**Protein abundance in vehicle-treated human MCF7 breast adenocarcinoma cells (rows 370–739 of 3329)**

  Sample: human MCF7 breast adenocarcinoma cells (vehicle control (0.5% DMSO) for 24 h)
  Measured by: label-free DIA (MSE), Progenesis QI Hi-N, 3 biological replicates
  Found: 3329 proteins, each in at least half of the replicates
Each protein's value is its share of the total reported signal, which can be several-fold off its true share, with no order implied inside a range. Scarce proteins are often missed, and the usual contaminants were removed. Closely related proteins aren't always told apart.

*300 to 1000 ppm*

  ABCB8
  ABCD3
  ABCE1
  ABCF1
  ABHD11
  ACADVL
  ACE
  ACLY
  ACO2
  ADI1
  AFF3
  AGR2
  AIFM1
  AIMP1
  AIMP2
  AKR7A2/AKR7A3
  ALDH18A1
  ALDH6A1
  ANKRD20A4P/ANKRD20A2P/ANKRD20A3P/…
  ANXA7
  AP1B1
  AP1G1
  APEH
  APEX1
  APMAP/LIMK2
  ARCN1
  ARF6
  ARHGAP1
  ARPC1B
  ARPC2
  ARPC3
  ARPC5L
  ATP2A3
  ATP5PB
  ATP5PF
  ATP5PO
  ATP6V1A
  ATP9A
  BAG3
  BANF1
  BAX
  BCAN
  BCAS2
  BLVRA
  BRCA1
  BZW1
  C3
  CACYBP
  CAD
  CALCOCO1
  CALU
  CAND1
  CBX1
  CCHCR1
  CCT6A
  CD47
  CD63
  CDC37
  CDKL1
  CEP104
  CKAP4
  CLDN7
  CNBP
  COPG1
  CORO1B
  COX6B1
  CPT1A
  CREBBP
  CRIP2
  CROCC/CROCCP3
  CSDE1
  CSNK2B
  CTNNA1
  CTTN
  CYCS
  DCDC1
  DCTPP1
  DDB1
  DDOST
  DDX18
  DDX21
  DDX39A
  DDX47
  DDX6
  DEK
  DHCR7
  DHX16
  DNAJA2
  DNAJA4
  DNAJB1
  DNAJB11
  DNM2
  DPP10
  DRP2
  DUT
  ECH1
  ECI1
  EEA1
  EIF1AX/EIF1AY
  EIF2S2
  EIF2S3/EIF2S3B
  EIF3A
  EIF3CL/EIF3C
  EIF3D
  EIF3E
  EIF3F
  EIF3L
  EIF3M
  EIF5
  EIF6
  ELOC
  EMC1
  ENO3
  ENSA
  EPCAM
  EPRS1
  ERC2
  ERO1A
  ERP44
  ESD
  ESYT1
  ETF1
  ETFA
  FAF2
  FAM83E
  FAM83H
  FBL
  FBP2
  FDPS
  FEN1
  FH
  FIS1
  FKBP3
  FLT1
  FTSJ3
  FUBP3
  FUS
  G3BP1
  GARS1
  GLUD1
  GMPS
  GNAI2
  GNAS
  GOLGA3
  GOLGA4
  GOT2
  GPD2
  GSPT1
  GSTK1
  H1-0
  H1-5
  HADHB
  HAT1
  HELZ
  HK1
  HNRNPDL
  HNRNPH1
  HNRNPH2
  HNRNPR
  HNRNPUL2
  HPRT1
  HSD17B4
  HSPA8
  HYOU1
  IDH1
  IDI1
  IFRD1
  INTS4
  IPO4
  IPO5
  ISG15
  ITGB1
  JUP
  KCNN4
  KHSRP
  KIAA1217
  KIF5B
  KIFC2
  KRIT1
  KYNU
  LAMP2
  LAP3
  LARP4B
  LCT
  LLGL2
  LRRD1
  LRRFIP2
  LSM14A
  MAGOH/MAGOHB
  MAPK6
  MAPRE1
  MARS1
  MAT2A
  MATR3
  MBD1
  MBOAT7
  MCM3
  MCM6
  MCM7
  MDGA2
  MYL6B
  MYO1B
  MYOF
  NACC1
  NAGK
  NAPA
  NAT10
  NAV3
  NAXE
  NCBP1
  NDUFB11
  NIBAN2
  NLRP10
  NLRP2
  NMD3
  NOL9
  NOP56
  NOS1
  NPEPPS/NPEPPSL1
  NRXN3
  NSDHL
  NSF
  NSUN2
  NT5C2
  NUDT5
  NUP54
  NWD1
  NXF2
  OCIAD2
  OGDH
  OLA1
  OTUB1
  PAPSS2
  PCK2
  PCMT1
  PDCD6
  PDCD6IP
  PDHA1
  PLEC
  PLIN3
  POLR2A
  POTEI
  PPP1CB
  PRDX3
  PRDX5
  PRPF19
  PRPF8
  PRPH
  PRRC1
  PSAP
  PSMA2
  PSMA3
  PSMB2
  PSMB7
  PSMC4
  PSMD11
  PSMD13
  PSMD14
  PSMD2
  PSMD3
  PSMD5
  PSMD6
  PSME2
  PSME3
  PTPN11
  PTRH2
  PXN
  PYGB
  RAB10
  RAB21
  RAB34
  RAB6A
  RAB8A
  RARS1
  RBBP7
  RBM14
  RCC1
  RCC2
  REEP5
  RNF216
  RNH1
  RNPEP
  ROCK2
  RPA3
  RPL36A/RPL36AL
  RPL6
  RPL8
  RPS25
  RPS29
  RTCB
  RTRAF
  S100A16
  SAR1B
  SCAMP2
  SDHA
  SEC11A
  SEC13
  SEC23A
  SELENBP1
  SEPTIN2
  SEPTIN7
  SEPTIN9
  SF1
  SF3B1
  SFXN1
  SGO2
  SLC1A5
  SLC25A11
  SMARCA5
  SMC1A
  SMS
  SND1
  SNRNP200
  SNRPF
  SPCS3
  SQSTM1
  SRM
  SRSF10
  SRSF3
  SRSF7
  SSBP1
  STAU1
  STOM
  STOML2
  STRAP
  STT3A
  STT3B
  SURF4
  TACO1
  TACSTD2
  TARS1
  TAX1BP3
  TBC1D5
  TFRC
  TM9SF2
  TMCO1
  TMED10
  TMED7
  TMEM205
  TMPO
  TNPO1
  TOMM40
  TRANK1
  TRAPPC2L
  TRIM25
  TRIM33
  TTBK2
  TWF1
  TXNDC17
  UBE2M
  UBTF
  UNC13A
  UQCRB
  UQCRFS1/UQCRFS1P1
  UQCRH/UQCRHL
  USP5
  UXS1
  VAMP3
  VBP1
  VCL
  VDAC2
  WARS1
  WDR90
  XPO1
  YARS1
  YWHAH
  ZBTB18
  ZNF207
  ZNF333
  ZNF630